N-Acetylphenylalanine (entries 1 to 166 of 332)

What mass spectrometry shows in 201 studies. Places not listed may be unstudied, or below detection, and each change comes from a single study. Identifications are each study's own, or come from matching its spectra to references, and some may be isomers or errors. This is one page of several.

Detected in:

blood serum (Mus musculus); 20 studies
blood plasma (Homo sapiens); 18 studies
blood plasma (Mus musculus); 15 studies
liver (Mus musculus); 13 studies
feces (Homo sapiens); 10 studies
blood serum (Homo sapiens); 10 studies
urine (Homo sapiens); 8 studies
cecal contents (Mus musculus); 5 studies
kidney (Mus musculus); 4 studies
feces (Mus musculus); 4 studies
lung (Mus musculus); 4 studies
K562 cells (Homo sapiens); 3 studies
cecum (Mus musculus); 3 studies
cultured cells (Bacteria); 2 studies
skeletal muscle (Bos taurus); 2 studies
saliva (Homo sapiens); 2 studies
heart (Mus musculus); 2 studies
urine (Mus musculus); 2 studies
retina (Mus musculus); 2 studies
colon contents (Mus musculus); 2 studies
cerebrospinal fluid (Mus musculus); 2 studies
urine (Rattus norvegicus); 2 studies
hippocampus (Rattus norvegicus); 2 studies
right ventricle (Rattus norvegicus); 2 studies
blood plasma (Rattus norvegicus); 2 studies
feces (microbial community with Homo sapiens); 2 studies
plant tissue (Aconitum carmichaelii); 1 study
eggs (Aedes albopictus); 1 study
edible part (Allium cepa); 1 study
edible part (Allium sativum); 1 study
cultured cells (Alternaria sp.); 1 study
plant tissue (Amorpha fruticosa); 1 study
cultured cells (Amycolatopsis); 1 study
whole body (Apis mellifera); 1 study
seed (Arachis hypogaea); 1 study
mixed tissues (Ardisia japonica); 1 study
plant tissue (Arundina graminifolia); 1 study
cultured cells (Bacillus cereus); 1 study
plant tissue (Bassia scoparia); 1 study
plant tissue (Begonia cucullata); 1 study
plant tissue (Bletilla striata); 1 study
plant tissue (Boehmeria nivea); 1 study
plant tissue (Broussonetia papyrifera); 1 study
several tissues (Callistemon rigidus); 1 study
plant tissue (Calystegia hederacea); 1 study
plant tissue (Camellia sinensis); 1 study
blood serum (Canis lupus familiaris); 1 study
multiple tissues (Canna indica); 1 study
blood plasma (Capra hircus); 1 study
milk (Capra hircus); 1 study
edible part (Capsicum annuum); 1 study
plant tissue (Cercis glabra); 1 study
edible part (Cicer arietinum); 1 study
plant tissue (Clematis chinensis); 1 study
plant tissue (Coffea arabica); 1 study
plant tissue (Coptis chinensis); 1 study
several tissues (Coriandrum sativum); 1 study
mother bulb (Corydalis yanhusuo); 1 study
son bulb (Corydalis yanhusuo); 1 study
plant tissue (Cycas revoluta); 1 study
brain (Danio rerio); 1 study
eye (Danio rerio); 1 study
fin (Danio rerio); 1 study
heart (Danio rerio); 1 study
intestine (Danio rerio); 1 study
liver (Danio rerio); 1 study
muscle (Danio rerio); 1 study
blood serum (Danio rerio); 1 study
edible part (Daucus carota); 1 study
cultured cells (Eggerthella lenta); 1 study
fruit (Eriobotrya japonica); 1 study
plant tissue (Erythrina variegata); 1 study
cultured cells (Escherichia coli); 1 study
plant tissue (Euonymus alatus); 1 study
mixed tissues (Ficus carica); 1 study
plant tissue (Forsythia viridissima); 1 study
edible part (Fragaria x ananassa); 1 study
cultured cells (Fusobacterium nucleatum); 1 study
plant tissue (Gardenia jasminoides); 1 study
plant tissue (Glycine max); 1 study
edible part (Glycine max); 1 study
infant stool (Homo sapiens); 1 study
RKO cells (Homo sapiens); 1 study
PLC cells (Homo sapiens); 1 study
stool (Homo sapiens); 1 study
pancreas (Homo sapiens); 1 study
sputum (Homo sapiens); 1 study
pancreatic cyst fluid (Homo sapiens); 1 study
BeWo cells (Homo sapiens); 1 study
cord blood plasma (Homo sapiens); 1 study
blood serum (Homo sapiens with Plasmodium falciparum); 1 study
liver (Homo sapiens); 1 study
jejunum lumen (Homo sapiens); 1 study
HOG cells (Homo sapiens); 1 study
blood (Homo sapiens); 1 study
thyroid (Homo sapiens); 1 study
fallopian tube epithelial cells (Homo sapiens); 1 study
ovarian cancer cells (Homo sapiens); 1 study
amniotic fluid (Homo sapiens); 1 study
cerebrospinal fluid (Homo sapiens); 1 study
U2OS cells (Homo sapiens); 1 study
HEK293 cells (Homo sapiens); 1 study
clear cell renal cell carcinoma (Homo sapiens); 1 study
kidney (Homo sapiens); 1 study
iPSC-derived forebrain neurons (Homo sapiens); 1 study
plant tissue (Ilex latifolia); 1 study
plant tissue (Illicium henryi); 1 study
plant tissue (Juncus setchuensis); 1 study
cultured cells (Lacticaseibacillus casei); 1 study
edible part (Lactuca sativa); 1 study
whole plant (Leonurus japonicus); 1 study
plant tissue (Lycium chinense); 1 study
plant tissue (Lygodium japonicum); 1 study
liver (Macaca fascicularis); 1 study
hepatic portal vein serum (Macaca fascicularis); 1 study
edible part (Malus domestica); 1 study
silage (Medicago sativa); 1 study
several tissues (Melia azedarach); 1 study
ileal contents (Mus musculus); 1 study
duodenum content (Mus musculus); 1 study
NIH-3T3 cells (Mus musculus); 1 study
glioblastoma neurospheres (Mus musculus); 1 study
placenta (Mus musculus); 1 study
cecal contents (Mus musculus with Clostridioides difficile); 1 study
blood (Mus musculus); 1 study
kidney cortex (Mus musculus); 1 study
feces (Mus musculus with Anaerostipes sp.); 1 study
feces (Mus musculus with Citrobacter portucalensis); 1 study
blood serum (Mus musculus with Bacteroides thetaiotaomicron with Collinsella aerofaciens with Eubacterium rectale with Parabacteroides distasonis with Edwardsiella tarda); 1 study
blood serum (Mus musculus with Bacteroides thetaiotaomicron with Collinsella aerofaciens with Eubacterium rectale with Parabacteroides distasonis with Edwardsiella tarda with Clostridium sporogenes); 1 study
blood serum (Mus musculus with Bacteroides thetaiotaomicron); 1 study
blood serum (Mus musculus with Clostridium sporogenes); 1 study
blood serum (Mus musculus with Anaerostipes sp.); 1 study
blood serum (Mus musculus with Citrobacter portucalensis); 1 study
urine (Mus musculus with Bacteroides thetaiotaomicron with Collinsella aerofaciens with Eubacterium rectale with Parabacteroides distasonis with Edwardsiella tarda with Clostridium sporogenes); 1 study
urine (Mus musculus with Clostridium sporogenes); 1 study
cecal contents (Mus musculus with Bacteroides thetaiotaomicron); 1 study
cecal contents (Mus musculus with Clostridium sporogenes); 1 study
cecal contents (Mus musculus with Citrobacter portucalensis); 1 study
feces (Mus musculus with Bacteroides thetaiotaomicron); 1 study
feces (Mus musculus with Clostridium sporogenes); 1 study
blood plasma (Mus musculus with Plasmodium chabaudi); 1 study
skeletal muscle (tibialis anterior) (Mus musculus); 1 study
skeletal muscle (upper arm) (Mus musculus); 1 study
cecum (Mus musculus with Escherichia coli); 1 study
cecum (Mus musculus with microbial community); 1 study
hypothalamus neurons (Mus musculus); 1 study
spleen (Mus musculus); 1 study
cecal contents (Mus musculus with Eggerthella lenta); 1 study
large intestine contents (Mus musculus); 1 study
large intestine contents (Mus musculus with Eggerthella lenta); 1 study
small intestine contents (Mus musculus); 1 study
small intestine contents (Mus musculus with Eggerthella lenta); 1 study
choroid plexus (Mus musculus); 1 study
cultured kidney cells (Mus musculus); 1 study
MEL cells (Mus musculus); 1 study
embryonic liver (Mus musculus); 1 study
embryonic cerebrospinal fluid (Mus musculus); 1 study
colon mucosa (Mus musculus); 1 study
extraocular muscle (Mus musculus); 1 study
quadriceps muscle (Mus musculus); 1 study
stomach contents (Mus musculus); 1 study
proximal small intestine contents (Mus musculus); 1 study
mid small intestine contents (Mus musculus); 1 study
distal small intestine contents (Mus musculus); 1 study
brain (Mus musculus); 1 study